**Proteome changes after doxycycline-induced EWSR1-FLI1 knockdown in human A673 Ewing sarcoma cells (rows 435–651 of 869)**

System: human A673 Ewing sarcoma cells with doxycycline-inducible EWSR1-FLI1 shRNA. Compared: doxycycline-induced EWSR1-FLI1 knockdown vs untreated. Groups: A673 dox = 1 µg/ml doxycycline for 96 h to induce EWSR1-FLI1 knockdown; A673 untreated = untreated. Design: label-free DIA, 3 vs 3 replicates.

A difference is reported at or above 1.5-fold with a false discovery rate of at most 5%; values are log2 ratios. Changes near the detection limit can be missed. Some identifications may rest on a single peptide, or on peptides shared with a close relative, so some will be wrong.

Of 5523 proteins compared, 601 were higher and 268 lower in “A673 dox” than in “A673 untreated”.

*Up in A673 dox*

| symbol | accession | protein name | log2 ratio | q |
| --- | --- | --- | --- | --- |
| RRBP1 | Q9P2E9 | Ribosome-binding protein 1 | +1.1 | 0.0003 |
| ITGB5 | P18084 | Integrin beta-5 | +1.1 | 7e-05 |
| EIF4H | Q15056 | Eukaryotic translation initiation factor 4H | +1.0 | 0.0003 |
| CRMP1 | Q14194 | Dihydropyrimidinase-related protein 1 | +1.0 | 0.005 |
| PDIA3 | P30101 | Protein disulfide-isomerase A3 | +1.0 | 0.0001 |
| PLD3 | Q8IV08 | 5'-3' exonuclease PLD3 | +1.0 | 6e-05 |
| EFHD2 | Q96C19 | EF-hand domain-containing protein D2 | +1.0 | 0.0002 |
| LMNA | P02545 | Prelamin-A/C | +1.0 | 0.002 |
| ENG | P17813 | Endoglin | +1.0 | 0.0001 |
| HYOU1 | Q9Y4L1 | Hypoxia up-regulated protein 1 | +1.0 | 3e-05 |
| MGST1 | P10620 | Microsomal glutathione S-transferase 1 | +1.0 | 0.0005 |
| EHD1 | Q9H4M9 | EH domain-containing protein 1 | +1.0 | 3e-05 |
| MYO1B | O43795 | Unconventional myosin-Ib | +1.0 | 4e-05 |
| P4HB | P07237 | Protein disulfide-isomerase | +1.0 | 5e-05 |
| STK17B | O94768 | Serine/threonine-protein kinase 17B | +1.0 | 0.009 |
| FXN | Q16595 | Frataxin, mitochondrial | +1.0 | 0.004 |
| PEA15 | Q15121 | Astrocytic phosphoprotein PEA-15 | +1.0 | 0.003 |
| DOCK8 | Q8NF50 | Dedicator of cytokinesis protein 8 | +1.0 | 0.0001 |
| FARS2 | O95363 | Phenylalanine--tRNA ligase, mitochondrial | +1.0 | 0.02 |
| PARVB | Q9HBI1 | Beta-parvin | +1.0 | 0.004 |
| PLEC | Q15149 | Plectin | +1.0 | 6e-05 |
| CIZ1 | Q9ULV3 | Cip1-interacting zinc finger protein | +1.0 | 0.0006 |
| SEPTIN11 | Q9NVA2 | Septin-11 | +1.0 | 0.003 |
| NUCB1 | Q02818 | Nucleobindin-1 | +1.0 | 0.0002 |
| QSOX1 | O00391 | Sulfhydryl oxidase 1 | +1.0 | 0.03 |
| ZNF532 | Q9HCE3 | Zinc finger protein 532 | +1.0 | 0.0002 |
| ASPH | Q12797 | Aspartyl/asparaginyl beta-hydroxylase | +1.0 | 6e-05 |
| GLB1 | P16278 | Beta-galactosidase | +1.0 | 0.0002 |
| AGO1 | Q9UL18 | Protein argonaute-1 | +1.0 | 0.001 |
| PBLD | P30039 | Phenazine biosynthesis-like domain-containing protein | +1.0 | 0.009 |
| RPE65 | Q16518 | Retinoid isomerohydrolase | +1.0 | 0.002 |
| MPEG1 | Q2M385 | Macrophage-expressed gene 1 protein | +1.0 | 0.02 |
| SH3BGRL3 | Q9H299 | SH3 domain-binding glutamic acid-rich-like protein 3 | +1.0 | 0.0004 |
| TIMP2 | P16035 | Metalloproteinase inhibitor 2 | +1.0 | 0.009 |
| TACC2 | O95359 | Transforming acidic coiled-coil-containing protein 2 | +1.0 | 0.0004 |
| PLS3 | P13797 | Plastin-3 | +1.0 | 4e-05 |
| PRAF2 | O60831 | PRA1 family protein 2 | +1.0 | 9e-05 |
| LIMD1 | Q9UGP4 | LIM domain-containing protein 1 | +1.0 | 0.003 |
| CORO1A | P31146 | Coronin-1A | +1.0 | 0.002 |
| POFUT2 | Q9Y2G5 | GDP-fucose protein O-fucosyltransferase 2 | +1.0 | 0.0008 |
| CD276 | Q5ZPR3 | CD276 antigen | +1.0 | 0.0002 |
| TRIM16 | O95361 | Tripartite motif-containing protein 16 | +0.9 | 0.006 |
| NUDT9 | Q9BW91 | ADP-ribose pyrophosphatase, mitochondrial | +0.9 | 0.001 |
| TNIK | Q9UKE5 | TRAF2 and NCK-interacting protein kinase | +0.9 | 0.03 |
| VRK2 | Q86Y07 | Serine/threonine-protein kinase VRK2 | +0.9 | 0.001 |
| HS6ST2 | Q96MM7 | Heparan-sulfate 6-O-sulfotransferase 2 | +0.9 | 0.0005 |
| SDF2L1 | Q9HCN8 | Stromal cell-derived factor 2-like protein 1 | +0.9 | 0.01 |
| C1orf198 | Q9H425 | Uncharacterized protein C1orf198 | +0.9 | 0.04 |
| DBNL | Q9UJU6 | Drebrin-like protein | +0.9 | 0.0002 |
| ETHE1 | O95571 | Persulfide dioxygenase ETHE1, mitochondrial | +0.9 | 0.002 |
| NOL8 | Q76FK4 | Nucleolar protein 8 | +0.9 | 0.002 |
| PKP4 | Q99569 | Plakophilin-4 | +0.9 | 0.0006 |
| CENPK | Q9BS16 | Centromere protein K | +0.9 | 0.02 |
| CAMK2D | Q13557 | Calcium/calmodulin-dependent protein kinase type II subunit delta | +0.9 | 0.01 |
| AK1 | P00568 | Adenylate kinase isoenzyme 1 | +0.9 | 0.0002 |
| YPEL5 | P62699 | Protein yippee-like 5 | +0.9 | 0.0002 |
| GOLM1 | Q8NBJ4 | Golgi membrane protein 1 | +0.9 | 0.002 |
| MICAL1 | Q8TDZ2 | [F-actin]-monooxygenase MICAL1 | +0.9 | 0.002 |
| FTL | P02792 | Ferritin light chain | +0.9 | 0.002 |
| KIF3A | Q9Y496 | Kinesin-like protein KIF3A | +0.9 | 0.0001 |
| COL4A2 | P08572 | Collagen alpha-2(IV) chain | +0.9 | 0.003 |
| MX2 | P20592 | Interferon-induced GTP-binding protein Mx2 | +0.9 | 0.02 |
| CKAP4 | Q07065 | Cytoskeleton-associated protein 4 | +0.9 | 0.0002 |
| HEXA | P06865 | Beta-hexosaminidase subunit alpha | +0.9 | 0.0003 |
| FAH | P16930 | Fumarylacetoacetase | +0.9 | 0.002 |
| RASA3 | Q14644 | Ras GTPase-activating protein 3 | +0.9 | 0.02 |
| C10orf90 | Q96M02 | (E2-independent) E3 ubiquitin-conjugating enzyme FATS | +0.9 | 0.008 |
| HMGA2 | P52926 | High mobility group protein HMGI-C | +0.9 | 0.006 |
| RAC2 | P15153 | Ras-related C3 botulinum toxin substrate 2 | +0.9 | 0.003 |
| RHOC | P08134 | Rho-related GTP-binding protein RhoC | +0.9 | 0.0001 |
| RCN2 | Q14257 | Reticulocalbin-2 | +0.9 | 0.0002 |
| THRAP3 | Q9Y2W1 | Thyroid hormone receptor-associated protein 3 | +0.9 | 0.0004 |
| HEXB | P07686 | Beta-hexosaminidase subunit beta | +0.9 | 0.0002 |
| AKAP12 | Q02952 | A-kinase anchor protein 12 | +0.9 | 0.0002 |
| P3H1 | Q32P28 | Prolyl 3-hydroxylase 1 | +0.9 | 7e-05 |
| FKBP7 | Q9Y680 | Peptidyl-prolyl cis-trans isomerase FKBP7 | +0.9 | 0.05 |
| PTGR1 | Q14914 | Prostaglandin reductase 1 | +0.9 | 0.0003 |
| TES | Q9UGI8 | Testin | +0.9 | 0.0007 |
| CCDC50 | Q8IVM0 | Coiled-coil domain-containing protein 50 | +0.9 | 0.002 |
| TPM3 | P06753 | Tropomyosin alpha-3 chain | +0.9 | 0.001 |
| PDLIM7 | Q9NR12 | PDZ and LIM domain protein 7 | +0.9 | 0.0005 |
| ACP2 | P11117 | Lysosomal acid phosphatase | +0.9 | 0.002 |
| GYG1 | P46976 | Glycogenin-1 | +0.9 | 0.0008 |
| PPFIBP1 | Q86W92 | Liprin-beta-1 | +0.9 | 6e-05 |
| PALM2AKAP2 | Q9Y2D5 | PALM2-AKAP2 fusion protein | +0.9 | 0.0002 |
| ATP1B1 | P05026 | Sodium/potassium-transporting ATPase subunit beta-1 | +0.9 | 0.0002 |
| PODXL | O00592 | Podocalyxin | +0.9 | 0.0006 |
| NFX1 | Q12986 | Transcriptional repressor NF-X1 | +0.9 | 0.007 |
| SLC4A7 | Q9Y6M7 | Sodium bicarbonate cotransporter 3 | +0.9 | 0.01 |
| DHRS1 | Q96LJ7 | Dehydrogenase/reductase SDR family member 1 | +0.9 | 0.004 |
| CRLF1 | O75462 | Cytokine receptor-like factor 1 | +0.9 | 0.002 |
| TPI1 | P60174 | Triosephosphate isomerase | +0.9 | 0.0003 |
| MANF | P55145 | Mesencephalic astrocyte-derived neurotrophic factor | +0.9 | 0.0006 |
| HSPA5 | P11021 | Endoplasmic reticulum chaperone BiP | +0.9 | 0.0001 |
| PDIA4 | P13667 | Protein disulfide-isomerase A4 | +0.9 | 9e-05 |
| TRIP6 | Q15654 | Thyroid receptor-interacting protein 6 | +0.9 | 0.0003 |
| ACTN1 | P12814 | Alpha-actinin-1 | +0.9 | 9e-05 |
| HKDC1 | Q2TB90 | Hexokinase HKDC1 | +0.9 | 0.03 |
| PON2 | Q15165 | Serum paraoxonase/arylesterase 2 | +0.9 | 0.0005 |
| PRDX5 | P30044 | Peroxiredoxin-5, mitochondrial | +0.9 | 0.001 |
| DHX37 | Q8IY37 | Probable ATP-dependent RNA helicase DHX37 | +0.9 | 0.003 |
| TNKS1BP1 | Q9C0C2 | 182 kDa tankyrase-1-binding protein | +0.9 | 0.0005 |
| CD109 | Q6YHK3 | CD109 antigen | +0.9 | 7e-05 |
| NANS | Q9NR45 | N-acetylneuraminate-9-phosphate synthase | +0.9 | 0.0002 |
| DNAH5 | Q8TE73 | Dynein axonemal heavy chain 5 | +0.9 | 0.0005 |
| DHRS7 | Q9Y394 | Dehydrogenase/reductase SDR family member 7 | +0.8 | 0.0008 |
| ATP5IF1 | Q9UII2 | ATPase inhibitor, mitochondrial | +0.8 | 0.03 |
| CD81 | P60033 | CD81 antigen | +0.8 | 0.0004 |
| SELENOH | Q8IZQ5 | Selenoprotein H | +0.8 | 0.002 |
| EPHA2 | P29317 | Ephrin type-A receptor 2 | +0.8 | 0.0001 |
| SRC | P12931 | Proto-oncogene tyrosine-protein kinase Src | +0.8 | 0.001 |
| MOGS | Q13724 | Mannosyl-oligosaccharide glucosidase | +0.8 | 0.001 |
| SELENOS | Q9BQE4 | Selenoprotein S | +0.8 | 0.04 |
| ABR | Q12979 | Active breakpoint cluster region-related protein | +0.8 | 0.002 |
| GNS | P15586 | N-acetylglucosamine-6-sulfatase | +0.8 | 0.001 |
| HMOX1 | P09601 | Heme oxygenase 1 | +0.8 | 0.002 |
| HSPA13 | P48723 | Heat shock 70 kDa protein 13 | +0.8 | 0.0002 |
| SPPL2A | Q8TCT8 | Signal peptide peptidase-like 2A | +0.8 | 0.03 |
| BAG4 | O95429 | BAG family molecular chaperone regulator 4 | +0.8 | 0.02 |
| ITFG1 | Q8TB96 | T-cell immunomodulatory protein | +0.8 | 0.003 |
| PHKA2 | P46019 | Phosphorylase b kinase regulatory subunit alpha, liver isoform | +0.8 | 0.0005 |
| USP54 | Q70EL1 | Ubiquitin carboxyl-terminal hydrolase 54 | +0.8 | 0.003 |
| ARRB1 | P49407 | Beta-arrestin-1 | +0.8 | 0.002 |
| QPCTL | Q9NXS2 | Glutaminyl-peptide cyclotransferase-like protein | +0.8 | 0.02 |
| CENPF | P49454 | Centromere protein F | +0.8 | 0.03 |
| RPLP2 | P05387 | Large ribosomal subunit protein P2 | +0.8 | 0.01 |
| NCOA6 | Q14686 | Nuclear receptor coactivator 6 | +0.8 | 0.008 |
| ECE1 | P42892 | Endothelin-converting enzyme 1 | +0.8 | 0.007 |
| FUBP1 | Q96AE4 | Far upstream element-binding protein 1 | +0.8 | 0.0002 |
| RILPL1 | Q5EBL4 | RILP-like protein 1 | +0.8 | 0.003 |
| ZNF428 | Q96B54 | Zinc finger protein 428 | +0.8 | 0.006 |
| TPM4 | P67936 | Tropomyosin alpha-4 chain | +0.8 | 0.0005 |
| ANPEP | P15144 | Aminopeptidase N | +0.8 | 0.006 |
| SRI | P30626 | Sorcin | +0.8 | 0.0001 |
| PLOD3 | O60568 | Multifunctional procollagen lysine hydroxylase and glycosyltransferase LH3 | +0.8 | 0.0009 |
| CTSC | P53634 | Dipeptidyl peptidase 1 | +0.8 | 0.04 |
| NEGR1 | Q7Z3B1 | Neuronal growth regulator 1 | +0.8 | 0.002 |
| ZNF618 | Q5T7W0 | Zinc finger protein 618 | +0.8 | 0.01 |
| PACS1 | Q6VY07 | Phosphofurin acidic cluster sorting protein 1 | +0.8 | 9e-05 |
| PRDX1 | Q06830 | Peroxiredoxin-1 | +0.8 | 0.0003 |
| THY1 | P04216 | Thy-1 membrane glycoprotein | +0.8 | 0.0004 |
| PREP | P48147 | Prolyl endopeptidase | +0.8 | 0.0004 |
| ZDHHC18 | Q9NUE0 | Palmitoyltransferase ZDHHC18 | +0.8 | 0.003 |
| SURF4 | O15260 | Surfeit locus protein 4 | +0.8 | 5e-05 |
| ACTN4 | O43707 | Alpha-actinin-4 | +0.8 | 0.0001 |
| ADGRA2 | Q96PE1 | Adhesion G protein-coupled receptor A2 | +0.8 | 0.03 |
| VCL | P18206 | Vinculin | +0.8 | 7e-05 |
| GNG12 | Q9UBI6 | Guanine nucleotide-binding protein G(I)/G(S)/G(O) subunit gamma-12 | +0.8 | 0.0006 |
| NUTF2 | P61970 | Nuclear transport factor 2 | +0.8 | 0.007 |
| PEBP1 | P30086 | Phosphatidylethanolamine-binding protein 1 | +0.8 | 0.0006 |
| MANBA | O00462 | Beta-mannosidase | +0.8 | 0.002 |
| CAPG | P40121 | Macrophage-capping protein | +0.8 | 0.0006 |
| DPP7 | Q9UHL4 | Dipeptidyl peptidase 2 | +0.8 | 0.0004 |
| ADGRG2 | Q8IZP9 | Adhesion G-protein coupled receptor G2 | +0.8 | 0.0007 |
| HPCAL1 | P37235 | Hippocalcin-like protein 1 | +0.8 | 0.0007 |
| ARFGAP2 | Q8N6H7 | ADP-ribosylation factor GTPase-activating protein 2 | +0.8 | 0.0005 |
| MIEN1 | Q9BRT3 | Migration and invasion enhancer 1 | +0.8 | 0.002 |
| TEKT5 | Q96M29 | Tektin-5 | +0.8 | 0.004 |
| HSP90B1 | P14625 | Endoplasmin | +0.8 | 0.0001 |
| KIF15 | Q9NS87 | Kinesin-like protein KIF15 | +0.8 | 0.03 |
| PDK4 | Q16654 | [Pyruvate dehydrogenase (acetyl-transferring)] kinase isozyme 4, mitochondrial | +0.8 | 0.03 |
| UBE2H | P62256 | Ubiquitin-conjugating enzyme E2 H | +0.8 | 0.0007 |
| LEPR | P48357 | Leptin receptor | +0.8 | 0.002 |
| LGALS3BP | Q08380 | Galectin-3-binding protein | +0.8 | 7e-05 |
| RRP36 | Q96EU6 | Ribosomal RNA processing protein 36 homolog | +0.8 | 0.003 |
| NAT14 | Q8WUY8 | Probable N-acetyltransferase 14 | +0.8 | 0.001 |

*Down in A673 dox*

| gene | accession | description | log2 ratio | q |
| --- | --- | --- | --- | --- |
| DLGAP5 | Q15398 | Disks large-associated protein 5 | -0.6 | 0.01 |
| TIMM13 | Q9Y5L4 | Mitochondrial import inner membrane translocase subunit Tim13 | -0.6 | 0.02 |
| CCND1 | P24385 | G1/S-specific cyclin-D1 | -0.6 | 0.002 |
| ESF1 | Q9H501 | ESF1 homolog | -0.6 | 0.001 |
| SMC4 | Q9NTJ3 | Structural maintenance of chromosomes protein 4 | -0.6 | 0.001 |
| HAUS4 | Q9H6D7 | HAUS augmin-like complex subunit 4 | -0.6 | 0.006 |
| NUP50 | Q9UKX7 | Nuclear pore complex protein Nup50 | -0.6 | 0.0006 |
| PALB2 | Q86YC2 | Partner and localizer of BRCA2 | -0.6 | 0.003 |
| NDUFAF4 | Q9P032 | NADH dehydrogenase [ubiquinone] 1 alpha subcomplex assembly factor 4 | -0.6 | 0.004 |
| G3BP2 | Q9UN86 | Ras GTPase-activating protein-binding protein 2 | -0.6 | 0.0003 |
| RFC5 | P40937 | Replication factor C subunit 5 | -0.6 | 0.0003 |
| CARMIL1 | Q5VZK9 | F-actin-uncapping protein LRRC16A | -0.6 | 0.0009 |
| TOMM20 | Q15388 | Mitochondrial import receptor subunit TOM20 homolog | -0.6 | 0.002 |
| CYRIA | Q9H0Q0 | CYFIP-related Rac1 interactor A | -0.6 | 0.001 |
| SUZ12 | Q15022 | Polycomb protein SUZ12 | -0.6 | 0.002 |
| HTATIP2 | Q9BUP3 | Protein HTATIP2 | -0.6 | 0.005 |
| DCTPP1 | Q9H773 | dCTP pyrophosphatase 1 | -0.6 | 0.002 |
| GTSE1 | Q9NYZ3 | G2 and S phase-expressed protein 1 | -0.6 | 0.001 |
| ASF1B | Q9NVP2 | Histone chaperone ASF1B | -0.6 | 0.0006 |
| TXLNG | Q9NUQ3 | Gamma-taxilin | -0.6 | 0.003 |
| NDUFB7 | P17568 | NADH dehydrogenase [ubiquinone] 1 beta subcomplex subunit 7 | -0.6 | 0.002 |
| DNAJB12 | Q9NXW2 | DnaJ homolog subfamily B member 12 | -0.6 | 0.003 |
| NRDC | O43847 | Nardilysin | -0.6 | 0.0002 |
| NOB1 | Q9ULX3 | RNA-binding protein NOB1 | -0.6 | 0.01 |
| CHEK2 | O96017 | Serine/threonine-protein kinase Chk2 | -0.6 | 0.002 |
| MSH6 | P52701 | DNA mismatch repair protein Msh6 | -0.6 | 0.0001 |
| SLC25A17 | O43808 | Peroxisomal membrane protein PMP34 | -0.6 | 0.008 |
| DDX20 | Q9UHI6 | Probable ATP-dependent RNA helicase DDX20 | -0.6 | 0.002 |
| CLIP2 | Q9UDT6 | CAP-Gly domain-containing linker protein 2 | -0.6 | 0.01 |
| ZNF326 | Q5BKZ1 | DBIRD complex subunit ZNF326 | -0.6 | 0.03 |
| BMI1 | P35226 | Polycomb complex protein BMI-1 | -0.6 | 0.01 |
| MADD | Q8WXG6 | MAP kinase-activating death domain protein | -0.6 | 0.002 |
| NUDCD3 | Q8IVD9 | NudC domain-containing protein 3 | -0.6 | 0.0007 |
| UBE2E1 | P51965 | Ubiquitin-conjugating enzyme E2 E1 | -0.6 | 0.001 |
| HSPH1 | Q92598 | Heat shock protein 105 kDa | -0.6 | 0.0003 |
| ATXN10 | Q9UBB4 | Ataxin-10 | -0.6 | 0.0002 |
| GSTM2 | P28161 | Glutathione S-transferase Mu 2 | -0.6 | 0.0003 |
| TMEM33 | P57088 | Transmembrane protein 33 | -0.6 | 0.003 |
| RB1 | P06400 | Retinoblastoma-associated protein | -0.6 | 0.001 |
| DUT | P33316 | Deoxyuridine 5'-triphosphate nucleotidohydrolase, mitochondrial | -0.6 | 0.002 |
| IPO5 | O00410 | Importin-5 | -0.6 | 0.0001 |
| ATF7 | P17544 | Cyclic AMP-dependent transcription factor ATF-7 | -0.6 | 0.01 |
| POLA2 | Q14181 | DNA polymerase alpha subunit B | -0.6 | 0.002 |
| TMEM223 | A0PJW6 | Transmembrane protein 223 | -0.6 | 0.004 |
| IFIT3 | O14879 | Interferon-induced protein with tetratricopeptide repeats 3 | -0.6 | 0.02 |
| NOLC1 | Q14978 | Nucleolar and coiled-body phosphoprotein 1 | -0.6 | 0.0007 |
| ERF | P50548 | ETS domain-containing transcription factor ERF | -0.6 | 0.006 |
| UTP25 | Q68CQ4 | U3 small nucleolar RNA-associated protein 25 homolog | -0.6 | 0.004 |
| MT-CO2 | P00403 | Cytochrome c oxidase subunit 2 | -0.6 | 0.001 |
| WRN | Q14191 | Bifunctional 3'-5' exonuclease/ATP-dependent helicase WRN | -0.6 | 0.01 |
| HPS3 | Q969F9 | BLOC-2 complex member HPS3 | -0.6 | 0.0003 |